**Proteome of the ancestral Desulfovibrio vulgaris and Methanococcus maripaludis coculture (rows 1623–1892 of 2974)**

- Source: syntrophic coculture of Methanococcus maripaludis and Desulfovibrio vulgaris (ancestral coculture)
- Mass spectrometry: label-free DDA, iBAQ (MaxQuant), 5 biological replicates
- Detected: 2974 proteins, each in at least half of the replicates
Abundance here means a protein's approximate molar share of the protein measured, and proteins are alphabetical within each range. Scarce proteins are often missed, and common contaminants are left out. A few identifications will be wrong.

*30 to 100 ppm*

| Gene | Description | Organism |
| --- | --- | --- |
| DVU_0337 | Uncharacterized protein | Nitratidesulfovibrio vulgaris |
| DVU_1747 | ATPase, histidine kinase-, DNA gyrase B-, and HSP90-like domain protein | Nitratidesulfovibrio vulgaris |
| DVU_2670 | Cell division protein ZapA | Nitratidesulfovibrio vulgaris |
| DVU_2785 | Transcriptional regulator, GntR family | Nitratidesulfovibrio vulgaris |
| hisF | Imidazole glycerol phosphate synthase subunit HisF | Methanococcus maripaludis |
| MMP0040 | Type II secretion system protein putative subunit 1 | Methanococcus maripaludis |
| MMP1475 | Uncharacterized protein | Methanococcus maripaludis |
| murA | UDP-N-acetylglucosamine 1-carboxyvinyltransferase | Nitratidesulfovibrio vulgaris |
| prfB | Peptide chain release factor 2 | Nitratidesulfovibrio vulgaris |

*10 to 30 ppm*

| Symbol | Protein | Matched species |
| --- | --- | --- |
| acsA | Acetyl-CoA synthetase, AMP-forming | Methanococcus maripaludis |
| act | Radical-activating enzyme | Methanococcus maripaludis |
| aroA | 3-phosphoshikimate 1-carboxyvinyltransferase | Methanococcus maripaludis |
| aroC | Chorismate synthase | Methanococcus maripaludis |
| aroE | Shikimate dehydrogenase (NADP(+)) | Nitratidesulfovibrio vulgaris |
| aroK | Shikimate kinase | Nitratidesulfovibrio vulgaris |
| bioB | Biotin synthetase | Methanococcus maripaludis |
| cbiF | Precorrin-4 C11-methyltransferase | Methanococcus maripaludis |
| cbiJ | Precorrin-6x reductase CbiJ/CobK | Methanococcus maripaludis |
| cdhB | Acetyl-CoA decarbonylase/synthase complex subunit beta | Methanococcus maripaludis |
| cheB1 | Protein-glutamate methylesterase/protein-glutamine glutaminase 1 | Nitratidesulfovibrio vulgaris |
| cheR | Protein-glutamate O-methyltransferase | Methanococcus maripaludis |
| cheW | Chemotaxis protein CheW | Methanococcus maripaludis |
| clpA | ATP-dependent Clp protease, ATP-binding subunit ClpA | Nitratidesulfovibrio vulgaris |
| cmk | Cytidylate kinase | Methanococcus maripaludis |
| cmk | Cytidylate kinase | Nitratidesulfovibrio vulgaris |
| coaBC | Coenzyme A biosynthesis bifunctional protein CoaBC | Nitratidesulfovibrio vulgaris |
| coaX | Type III pantothenate kinase | Nitratidesulfovibrio vulgaris |
| cobT | Nicotinate-nucleotide--dimethylbenzimidazole phosphoribosyltransferase | Nitratidesulfovibrio vulgaris |
| cofC | 2-phospho-L-lactate guanylyltransferase | Methanococcus maripaludis |
| dcd | dCTP deaminase, dUMP-forming | Methanococcus maripaludis |
| dcrA | Chemoreceptor protein A | Nitratidesulfovibrio vulgaris |
| dnaG | DNA primase DnaG | Methanococcus maripaludis |
| dnaX | DNA polymerase III subunit gamma/tau | Nitratidesulfovibrio vulgaris |
| dop | Chymotrypsin serine protease, family S1 | Methanococcus maripaludis |
| DVUA0071 | Glycosyl transferase, group 1/2 family protein | Nitratidesulfovibrio vulgaris |
| DVUA0097 | Radical SAM domain protein | Nitratidesulfovibrio vulgaris |
| DVUA0100 | Sigma-54 dependent transcriptional regulator | Nitratidesulfovibrio vulgaris |
| DVUA0131 | CRISPR-associated protein, CT1133 family | Nitratidesulfovibrio vulgaris |
| DVUA0149 | Uncharacterized protein | Nitratidesulfovibrio vulgaris |
| DVU_0013 | Histidine kinase | Nitratidesulfovibrio vulgaris |
| DVU_0029 | Hydantoinase/oxoprolinase family protein | Nitratidesulfovibrio vulgaris |
| DVU_0051 | Pyridoxal phosphate homeostasis protein | Nitratidesulfovibrio vulgaris |
| DVU_0061 | Efflux pump membrane transporter | Nitratidesulfovibrio vulgaris |
| DVU_0068 | GTPase | Nitratidesulfovibrio vulgaris |
| DVU_0082 | NAD(P)-bd_dom domain-containing protein | Nitratidesulfovibrio vulgaris |
| DVU_0110 | Sigma-54 dependent transcriptional regulator/response regulator | Nitratidesulfovibrio vulgaris |
| DVU_0118 | Sigma-54 dependent transcriptional regulator/response regulator | Nitratidesulfovibrio vulgaris |
| DVU_0148 | Lipoprotein, putative | Nitratidesulfovibrio vulgaris |
| DVU_0156 | DNA helicase | Nitratidesulfovibrio vulgaris |
| DVU_0165 | Oligopeptide/dipeptide ABC transporter, ATP-binding protein | Nitratidesulfovibrio vulgaris |
| DVU_0173 | Thiosulfate reductase, putative | Nitratidesulfovibrio vulgaris |
| DVU_0200 | Major head protein | Nitratidesulfovibrio vulgaris |
| DVU_0258 | Histidine kinase | Nitratidesulfovibrio vulgaris |
| DVU_0277 | Transcriptional regulator, AraC family | Nitratidesulfovibrio vulgaris |
| DVU_0279 | Sulfate permease family protein | Nitratidesulfovibrio vulgaris |
| DVU_0280 | Glycosyl transferase, group 1 family protein | Nitratidesulfovibrio vulgaris |
| DVU_0293 | Prokaryotic dksA/traR C4-type zinc finger family protein | Nitratidesulfovibrio vulgaris |
| DVU_0340 | Acetyltransferase, CysE/LacA/LpxA/NodL family | Nitratidesulfovibrio vulgaris |
| DVU_0346 | Membrane protein, putative | Nitratidesulfovibrio vulgaris |
| DVU_0348 | Transferase | Nitratidesulfovibrio vulgaris |
| DVU_0357 | Class I SAM-dependent methyltransferase | Nitratidesulfovibrio vulgaris |
| DVU_0365 | Multicopper polyphenol oxidase | Nitratidesulfovibrio vulgaris |
| DVU_0378 | Thioredoxin, putative | Nitratidesulfovibrio vulgaris |
| DVU_0390 | Glycolate oxidase, subunit GlcD, putative | Nitratidesulfovibrio vulgaris |
| DVU_0408 | Response regulator/sensory box/GGDEF domain/EAL domain protein | Nitratidesulfovibrio vulgaris |
| DVU_0430 | Ech hydrogenase, subunit EchE, putative | Nitratidesulfovibrio vulgaris |
| DVU_0432 | Ech hydrogenase, subunit EchC, putative | Nitratidesulfovibrio vulgaris |
| DVU_0464 | Prephenate dehydrogenase | Nitratidesulfovibrio vulgaris |
| DVU_0465 | Anthranilate synthase, component I | Nitratidesulfovibrio vulgaris |
| DVU_0538 | AP endonuclease, family 2 | Nitratidesulfovibrio vulgaris |
| DVU_0550 | High-affinity branched-chain amino acid ABC transporter, ATP binding protein | Nitratidesulfovibrio vulgaris |
| DVU_0590 | Uncharacterized protein | Nitratidesulfovibrio vulgaris |
| DVU_0637 | FAD-dependent protein C-terminal domain-containing protein | Nitratidesulfovibrio vulgaris |
| DVU_0642 | Hydrolase, alpha/beta fold family | Nitratidesulfovibrio vulgaris |
| DVU_0681 | Histidine kinase | Nitratidesulfovibrio vulgaris |
| DVU_0715 | Branched-chain amino acid ABC transporter, ATP binding protein | Nitratidesulfovibrio vulgaris |
| DVU_0716 | Branched-chain amino acid ABC transporter, ATP-binding protein | Nitratidesulfovibrio vulgaris |
| DVU_0735 | MOSC domain protein | Nitratidesulfovibrio vulgaris |
| DVU_0739 | AMMECR1 domain-containing protein | Nitratidesulfovibrio vulgaris |
| DVU_0753 | Amino acid ABC transporter, ATP-binding protein | Nitratidesulfovibrio vulgaris |
| DVU_0875 | Fumarylacetoacetate hydrolase family protein | Nitratidesulfovibrio vulgaris |
| DVU_0887 | Murein hydrolase A | Nitratidesulfovibrio vulgaris |
| DVU_0903 | HD domain protein | Nitratidesulfovibrio vulgaris |
| DVU_0921 | 5-nitroimidazole antibiotic resistance protein, putative | Nitratidesulfovibrio vulgaris |
| DVU_0945 | Histidine kinase | Nitratidesulfovibrio vulgaris |
| DVU_0968 | Amino acid ABC transporter, ATP-binding protein | Nitratidesulfovibrio vulgaris |
| DVU_0981 | Multiphosphoryl transfer protein, putative | Nitratidesulfovibrio vulgaris |
| DVU_1000 | Peptidase, M24 family | Nitratidesulfovibrio vulgaris |
| DVU_1008 | DUF2939 domain-containing protein | Nitratidesulfovibrio vulgaris |
| DVU_1082 | 3-5 exonuclease domain protein | Nitratidesulfovibrio vulgaris |
| DVU_1180 | ThiamineS protein | Nitratidesulfovibrio vulgaris |
| DVU_1219 | Uncharacterized protein | Nitratidesulfovibrio vulgaris |
| DVU_1241 | Cupin_2 domain-containing protein | Nitratidesulfovibrio vulgaris |
| DVU_1245 | ABC transporter, ATP-binding protein | Nitratidesulfovibrio vulgaris |
| DVU_1291 | RsbRD_N domain-containing protein | Nitratidesulfovibrio vulgaris |
| DVU_1359 | DUF3179 domain-containing protein | Nitratidesulfovibrio vulgaris |
| DVU_1432 | Radical SAM domain protein | Nitratidesulfovibrio vulgaris |
| DVU_1561 | Molybdenum-binding protein, HTH domain | Nitratidesulfovibrio vulgaris |
| DVU_1578 | TPR domain protein | Nitratidesulfovibrio vulgaris |
| DVU_1582 | Lipoprotein | Nitratidesulfovibrio vulgaris |
| DVU_1583 | TPR domain protein | Nitratidesulfovibrio vulgaris |
| DVU_1607 | Glycosyltransferase | Nitratidesulfovibrio vulgaris |
| DVU_1614 | Iron-sulfur cluster-binding protein | Nitratidesulfovibrio vulgaris |
| DVU_1631 | Nucleotide-binding protein DVU_1631 | Nitratidesulfovibrio vulgaris |
| DVU_1657 | TRASH domain-containing protein | Nitratidesulfovibrio vulgaris |
| DVU_1685 | Ribosomal RNA small subunit methyltransferase E | Nitratidesulfovibrio vulgaris |
| DVU_1783 | Cysteine-rich domain protein | Nitratidesulfovibrio vulgaris |
| DVU_1804 | Glycosyl transferase, group 1 family protein | Nitratidesulfovibrio vulgaris |
| DVU_1886 | DUF4254 domain-containing protein | Nitratidesulfovibrio vulgaris |
| DVU_1975 | Methyl-accepting chemotaxis protein | Nitratidesulfovibrio vulgaris |
| DVU_2019 | MIT_C domain-containing protein | Nitratidesulfovibrio vulgaris |
| DVU_2035 | Plasmid stabilization system family protein | Nitratidesulfovibrio vulgaris |
| DVU_2057 | PSP1 C-terminal domain-containing protein | Nitratidesulfovibrio vulgaris |
| DVU_2063 | PDDEXK_1 domain-containing protein | Nitratidesulfovibrio vulgaris |
| DVU_2067 | GGDEF domain protein | Nitratidesulfovibrio vulgaris |
| DVU_2084 | Oligopeptide-binding protein, putative | Nitratidesulfovibrio vulgaris |
| DVU_2092 | ThiF family protein | Nitratidesulfovibrio vulgaris |
| DVU_2227 | PilZ domain-containing protein | Nitratidesulfovibrio vulgaris |
| DVU_2282 | DUF697 domain-containing protein | Nitratidesulfovibrio vulgaris |
| DVU_2285 | L-lactate permease | Nitratidesulfovibrio vulgaris |
| DVU_2407 | Isoprenylcysteine carboxyl methyltransferase | Nitratidesulfovibrio vulgaris |
| DVU_2436 | 5-deoxynucleotidase | Nitratidesulfovibrio vulgaris |
| DVU_2440 | Uncharacterized protein | Nitratidesulfovibrio vulgaris |
| DVU_2451 | L-lactate permease | Nitratidesulfovibrio vulgaris |
| DVU_2464 | Uncharacterized protein | Nitratidesulfovibrio vulgaris |
| DVU_2545 | Alcohol dehydrogenase, iron-containing | Nitratidesulfovibrio vulgaris |
| DVU_2551 | HD domain protein | Nitratidesulfovibrio vulgaris |
| DVU_2554 | LPG_synthase_C domain-containing protein | Nitratidesulfovibrio vulgaris |
| DVU_2580 | Response regulator | Nitratidesulfovibrio vulgaris |
| DVU_2642 | Alanyl-tRNA synthetase family protein, putative | Nitratidesulfovibrio vulgaris |
| DVU_2662 | PBPb domain-containing protein | Nitratidesulfovibrio vulgaris |
| DVU_2673 | Anaerobic glycerol-3-phosphate dehydrogenase, subunit A, truncation | Nitratidesulfovibrio vulgaris |
| DVU_2801 | PAS domain-containing protein | Nitratidesulfovibrio vulgaris |
| DVU_2838 | HDc domain-containing protein | Nitratidesulfovibrio vulgaris |
| DVU_2898 | Acetyltransf_6 domain-containing protein | Nitratidesulfovibrio vulgaris |
| DVU_2900 | Amidohydrolase family protein | Nitratidesulfovibrio vulgaris |
| DVU_2945 | Conserved domain protein | Nitratidesulfovibrio vulgaris |
| DVU_2978 | Hydrolase, haloacid dehalogenase-like family | Nitratidesulfovibrio vulgaris |
| DVU_2993 | Glycosyl transferase, group 1/2 family protein | Nitratidesulfovibrio vulgaris |
| DVU_3041 | Cytochrome c553 | Nitratidesulfovibrio vulgaris |
| DVU_3045 | Histidine kinase | Nitratidesulfovibrio vulgaris |
| DVU_3102 | TonB family protein | Nitratidesulfovibrio vulgaris |
| DVU_3132 | Glycerol-3-phosphate dehydrogenase | Nitratidesulfovibrio vulgaris |
| DVU_3147 | 6-phosphofructo-2-kinase/fructose-2, 6-biphosphatase | Nitratidesulfovibrio vulgaris |
| DVU_3157 | AB hydrolase-1 domain-containing protein | Nitratidesulfovibrio vulgaris |
| DVU_3207 | RNB-like family protein | Nitratidesulfovibrio vulgaris |
| DVU_3225 | DUF2802 domain-containing protein | Nitratidesulfovibrio vulgaris |
| DVU_3249 | Lipoprotein, putative | Nitratidesulfovibrio vulgaris |
| DVU_3320 | Conserved domain protein | Nitratidesulfovibrio vulgaris |
| DVU_3350 | Iron-sulfur cluster-binding protein | Nitratidesulfovibrio vulgaris |
| dxs | 1-deoxy-D-xylulose-5-phosphate synthase | Nitratidesulfovibrio vulgaris |
| ehaN | Energy conserving hydrogenase A small subunit | Methanococcus maripaludis |
| ehaO | Energy conserving hydrogenase A large subunit | Methanococcus maripaludis |
| ehaR | 4Fe-4S ferredoxin-type domain-containing protein | Methanococcus maripaludis |
| fdnG-1 | Formate dehydrogenase, alpha subunit, selenocysteine-containing | Nitratidesulfovibrio vulgaris |
| flgM | Anti-sigma-28 factor | Nitratidesulfovibrio vulgaris |
| fliA | RNA polymerase sigma factor | Nitratidesulfovibrio vulgaris |
| fliW | Flagellar assembly factor FliW | Nitratidesulfovibrio vulgaris |
| folE2 | GTP cyclohydrolase FolE2 | Nitratidesulfovibrio vulgaris |
| fsxA | FxsA protein | Nitratidesulfovibrio vulgaris |
| gch3 | GTP cyclohydrolase III | Methanococcus maripaludis |
| gltX | Glutamate--tRNA ligase | Methanococcus maripaludis |
| guaAA | GMP synthase [glutamine-hydrolyzing] subunit A | Methanococcus maripaludis |
| hisH1 | Imidazole glycerol phosphate synthase subunit HisH 1 | Methanococcus maripaludis |
| hisI | Phosphoribosyl-AMP cyclohydrolase | Nitratidesulfovibrio vulgaris |
| hypE | Hydrogenase expression/formation protein | Methanococcus maripaludis |
| lon | Archaeal Lon protease | Methanococcus maripaludis |
| lpxB | Lipid-A-disaccharide synthase | Nitratidesulfovibrio vulgaris |
| lpxK | Tetraacyldisaccharide 4'-kinase | Nitratidesulfovibrio vulgaris |
| malQ | 4-alpha-glucanotransferase | Nitratidesulfovibrio vulgaris |
| minD | Septum formation inhibitor-activating ATPase | Methanococcus maripaludis |
| mltG | Endolytic murein transglycosylase | Nitratidesulfovibrio vulgaris |
| MMP0002 | UPF0425 pyridoxal phosphate-dependent protein MMP0002 | Methanococcus maripaludis |
| MMP0048 | Uncharacterized protein | Methanococcus maripaludis |
| MMP0113 | Uncharacterized protein | Methanococcus maripaludis |
| MMP0129 | POLIIIAc domain-containing protein | Methanococcus maripaludis |
| MMP0146 | Phytoene dehydrogenase-like protein | Methanococcus maripaludis |
| MMP0166 | MatE family member (Drug/sodium antiporters) | Methanococcus maripaludis |
| MMP0173 | Mur_ligase_M domain-containing protein | Methanococcus maripaludis |
| MMP0194 | DUF2202 domain-containing protein | Methanococcus maripaludis |
| MMP0222 | Conserved hypothetical archaeal protein | Methanococcus maripaludis |
| MMP0278 | CBS domain-containing protein | Methanococcus maripaludis |
| MMP0409 | Conserved hypothetical archaeal protein | Methanococcus maripaludis |
| MMP0422 | Uncharacterized protein | Methanococcus maripaludis |
| MMP0545 | Molybdenum cofactor biosynthesis protein:MoeA N-terminal region, domain I and II:MoeA C-terminal, domain IV | Methanococcus maripaludis |
| MMP0636 | Uncharacterized protein | Methanococcus maripaludis |
| MMP0637 | Transcriptional regulator, ArsR family member | Methanococcus maripaludis |
| MMP0692 | Cell wall-binding protein | Methanococcus maripaludis |
| MMP0709 | Probable minor pilin MMP0709 | Methanococcus maripaludis |
| MMP0759 | Putative lmo0304 | Methanococcus maripaludis |
| MMP0765 | Uncharacterized protein | Methanococcus maripaludis |
| MMP0836 | 2-hydroxyglutaryl-CoA dehydratase (Component D) related protein | Methanococcus maripaludis |
| MMP0881 | Uncharacterized protein | Methanococcus maripaludis |
| MMP1014 | Elp3 domain-containing protein | Methanococcus maripaludis |
| MMP1025 | Conserved hypothetical archaeal protein | Methanococcus maripaludis |
| MMP1033 | HEAT repeat protein | Methanococcus maripaludis |
| MMP1050 | NYN domain-containing protein | Methanococcus maripaludis |
| MMP1052 | Conserved hypothetical archaeal protein | Methanococcus maripaludis |
| MMP1134 | Type A flavoprotein | Methanococcus maripaludis |
| MMP1158 | MTH865-like family protein | Methanococcus maripaludis |
| MMP1198 | Nitrate/sulfonate/bicarbonate ABC transporter ATPase subunit | Methanococcus maripaludis |
| MMP1275 | HTH cro/C1-type domain-containing protein | Methanococcus maripaludis |
| MMP1307 | Methyltransferase related protein | Methanococcus maripaludis |
| MMP1381 | Beta-lactamase-like:ATP/GTP-binding site motif A (P-loop) | Methanococcus maripaludis |
| MMP1424 | Oligosaccharyl transferase | Methanococcus maripaludis |
| MMP1428 | Preprotein translocase subunit SecG | Methanococcus maripaludis |
| MMP1446 | Zn-finger, ZPR1 type:Zn-finger, ZPR1-related type | Methanococcus maripaludis |
| MMP1487 | Lactaldehyde dehydrogenase | Methanococcus maripaludis |
| MMP1488 | Modulator of DNA gyrase | Methanococcus maripaludis |
| MMP1494 | DUF366 family protein | Methanococcus maripaludis |
| MMP1521 | Conserved hypothetical archaeal protein | Methanococcus maripaludis |
| MMP1531 | Methanogenesis marker protein 2 | Methanococcus maripaludis |
| MMP1548 | Fe-S type hydro-lyases tartrate/fumarate beta region | Methanococcus maripaludis |
| MMP1568 | Conserved hypothetical archaeal protein | Methanococcus maripaludis |
| MMP1590 | ExsB family protein | Methanococcus maripaludis |
| MMP1603 | Ferredoxin | Methanococcus maripaludis |
| MMP1608 | Rubrerythrin domain-containing protein | Methanococcus maripaludis |
| MMP1684 | Metallophos domain-containing protein | Methanococcus maripaludis |
| MMP1715 | Putative GTPase | Methanococcus maripaludis |
| mnmE | tRNA modification GTPase MnmE | Nitratidesulfovibrio vulgaris |
| moaC | Probable cyclic pyranopterin monophosphate synthase | Methanococcus maripaludis |
| mraZ | Transcriptional regulator MraZ | Nitratidesulfovibrio vulgaris |
| msrB | Peptide methionine sulfoxide reductase MsrB | Nitratidesulfovibrio vulgaris |
| mtaD | 5-methylthioadenosine/S-adenosylhomocysteine deaminase | Nitratidesulfovibrio vulgaris |
| murB | UDP-N-acetylenolpyruvoylglucosamine reductase | Nitratidesulfovibrio vulgaris |
| murI | Glutamate racemase | Nitratidesulfovibrio vulgaris |
| mutS | DNA mismatch repair protein MutS | Nitratidesulfovibrio vulgaris |
| mutS2 | Endonuclease MutS2 | Nitratidesulfovibrio vulgaris |
| nadA | Quinolinate synthase A | Methanococcus maripaludis |
| nadE | NH(3)-dependent NAD(+) synthetase | Methanococcus maripaludis |
| nifH | Nitrogenase iron protein | Methanococcus maripaludis |
| nnrD | Bifunctional NAD(P)H-hydrate repair enzyme | Nitratidesulfovibrio vulgaris |
| nrpR | Global nitrogen regulator NrpR | Methanococcus maripaludis |
| pdxA | Pyridoxal phosphate biosynthetic protein PdxA | Nitratidesulfovibrio vulgaris |
| pdxT | Pyridoxal 5'-phosphate synthase subunit PdxT | Methanococcus maripaludis |
| pgm | Phosphoglucomutase (alpha-D-glucose-1,6-bisphosphate-dependent) | Nitratidesulfovibrio vulgaris |
| pheS | Phenylalanine--tRNA ligase alpha subunit | Methanococcus maripaludis |
| pncA | Pyrazinamidase/nicotinamidase | Nitratidesulfovibrio vulgaris |
| polA | DNA polymerase I | Nitratidesulfovibrio vulgaris |
| porE | Conserved archaeal protein, pyruvate oxidoreductase-associated | Methanococcus maripaludis |
| prfC | Peptide chain release factor 3 | Nitratidesulfovibrio vulgaris |
| proC | Pyrroline-5-carboxylate reductase | Nitratidesulfovibrio vulgaris |
| pspC | Phage shock protein C | Nitratidesulfovibrio vulgaris |
| ptsH | Phosphocarrier protein HPr | Nitratidesulfovibrio vulgaris |
| purF | Amidophosphoribosyltransferase | Methanococcus maripaludis |
| pus10 | tRNA pseudouridine synthase Pus10 | Methanococcus maripaludis |
| pyrB | Aspartate carbamoyltransferase catalytic subunit | Nitratidesulfovibrio vulgaris |
| pyrF | Orotidine 5'-phosphate decarboxylase | Nitratidesulfovibrio vulgaris |
| pyrK | Probable dihydroorotate dehydrogenase B (NAD(+)), electron transfer subunit | Methanococcus maripaludis |
| Q72WL6 | asparagine synthase (glutamine-hydrolyzing), putative (plasmid) | Nitratidesulfovibrio vulgaris |
| radA | DNA repair protein RadA | Nitratidesulfovibrio vulgaris |
| rdxA | Nitroreductase family | Methanococcus maripaludis |
| rnpA | Ribonuclease P protein component | Nitratidesulfovibrio vulgaris |
| rpiA | Ribose-5-phosphate isomerase A | Methanococcus maripaludis |
| rpoF | DNA-directed RNA polymerase subunit F | Methanococcus maripaludis |
| ruvA | Holliday junction branch migration complex subunit RuvA | Nitratidesulfovibrio vulgaris |
| ruvB | Holliday junction branch migration complex subunit RuvB | Nitratidesulfovibrio vulgaris |
| sctC | Type 3 secretion system secretin | Nitratidesulfovibrio vulgaris |
| selA | L-seryl-tRNA(Sec) selenium transferase | Nitratidesulfovibrio vulgaris |
| srp54 | Signal recognition particle 54 kDa protein | Methanococcus maripaludis |
| sucC | Succinate-CoA ligase (ADP-forming), beta chain | Methanococcus maripaludis |
| surE | 5'-nucleotidase SurE | Nitratidesulfovibrio vulgaris |
| surE | 5'-nucleotidase SurE | Methanococcus maripaludis |
| tag | DNA-3-methyladenine glycosylase I | Nitratidesulfovibrio vulgaris |
| thiL | Thiamine-monophosphate kinase | Nitratidesulfovibrio vulgaris |
| tmk | Probable thymidylate kinase | Methanococcus maripaludis |
| top6B | Type 2 DNA topoisomerase 6 subunit B | Methanococcus maripaludis |
| trpB | Tryptophan synthase beta chain | Methanococcus maripaludis |
| trpC | Indole-3-glycerol-phosphate synthase | Nitratidesulfovibrio vulgaris |
| trpD | Anthranilate phosphoribosyltransferase | Nitratidesulfovibrio vulgaris |